== Mus musculus Tripartite motif-containing protein 12A (Trim12a) [Q99PQ1] ==

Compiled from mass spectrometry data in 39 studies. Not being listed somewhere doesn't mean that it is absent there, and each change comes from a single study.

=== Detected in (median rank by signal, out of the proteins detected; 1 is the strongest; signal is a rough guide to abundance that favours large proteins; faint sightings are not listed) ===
* spinal cord macrophages  no. 3000 of 8400 (1 study)
* microglia  no. 2800 of 7400 (3 studies, 2600 to 4400)
* naive CD4+ T cells  no. 2300 of 4500 (1 study)
* spleen  no. 3500 of 8600 (2 studies, 3400 to 3500)
* forebrain  no. 3400 of 7600 (1 study)
* CD8+ T cells  no. 3200 of 6700 (4 studies, 3100 to 4200)
* liver  no. 3200 of 6100 (6 studies, 1900 to 4700)
* natural killer cells  no. 3000 of 4600 (1 study)
* bone marrow-derived macrophages  no. 3600 of 6500 (3 studies, 3500 to 4000)
* colon  no. 4400 of 9400 (2 studies, 3900 to 5000)
* small intestine  no. 4000 of 6900 (1 study)
* γδT17 cells  no. 3800 of 6100 (1 study)
* lung  no. 4500 of 7900 (2 studies, 4300 to 4600)
* astrocytes  no. 4300 of 6800 (2 studies, 4000 to 4600)
* brain endothelial cells  no. 4500 of 7200 (1 study)
* T cells  no. 4600 of 7400 (1 study)
* MutuDC cells  no. 4300 of 6400 (1 study)
* adipose tissue  no. 4500 of 6500 (1 study)

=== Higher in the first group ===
* anti-CD40 + IL-4 (40 h) vs naive, in B cells purified from lymph nodes of adult C57BL/6 mice: 1.6× (n=3)
* Lrrc58 siRNA B vs scramble siRNA, in primary hepatocytes isolated from mouse liver, cultured: 1.4× (n=5)
* CGI-58 ASO vs control ASO, both on CDAHFD, in liver of mice fed a choline-deficient, L-amino acid-defined, high-fat diet: 1.8× (n=6)
* hepatocyte-specific Atg7 knockout vs control, in cytoplasmic fraction of livers from 3-month-old C57BL/6 mice: 7.7×

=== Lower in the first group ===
* TLR9 ligand added vs none, in wild-type B cells stimulated with anti-IgM and anti-CD40, in splenic CD23+ B cells from mice, purified and stimulated in vitro: 1.4× (n=4)
* TLR9 ligand added vs none, in Rock1 knockout B cells stimulated with anti-IgM and anti-CD40, in splenic CD23+ B cells from mice, purified and stimulated in vitro: 1.5× (n=4)
* FOXK1 overexpression vs empty vector, non-stimulated, in primary CD4+ T cells from mice transduced with a Foxk1 vector vs primary CD4+ T cells from mice transduced with an empty vector: 1.9× (n=4)
* CD3/CD28 activation for 24 h vs non-stimulated, empty vector, in primary CD4+ T cells from mice transduced with an empty vector: 2.3× (n=4)
* CD3/CD28 activation for 48 h vs non-stimulated, empty vector, in primary CD4+ T cells from mice transduced with an empty vector: quantified only in Control unstimulated (n=4)
* wild-type C. rodentium-attached cells (6 dpi) vs uninfected, in EpCAM+ colonic epithelial cells sorted from distal colon of C57BL/6 mice: 1.7× (n=3)
* CRM12 C. rodentium-attached cells (6 dpi) vs uninfected, in EpCAM+ colonic epithelial cells sorted from distal colon of C57BL/6 mice: 1.7× (n=3)
* liver-specific Lonp1 knockout vs wild type, in liver of mice: 2.1× (n=3)
* p62 T352A knock-in vs p62 wild type, both with hepatocyte Atg7 knockout, in cytoplasmic fraction of livers from 3-month-old C57BL/6 mice: 8.2×

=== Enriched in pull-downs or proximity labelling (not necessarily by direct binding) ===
* astrocyte TurboID pull-down vs tdTomato control pull-down, both PBS-injected, in streptavidin pull-downs of biotinylated proteins from cortex of adult mice with astrocyte-specific AAV expression: quantified only in TurboID PBS (n=3)
* astrocyte TurboID pull-down vs tdTomato control pull-down, both LPS-injected, in streptavidin pull-downs of biotinylated proteins from cortex of adult mice with astrocyte-specific AAV expression: quantified only in TurboID LPS (n=3)

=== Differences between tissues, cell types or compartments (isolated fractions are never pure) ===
* villi vs crypts, both pair-fed, in Mus musculus: 1.6× higher (n=7)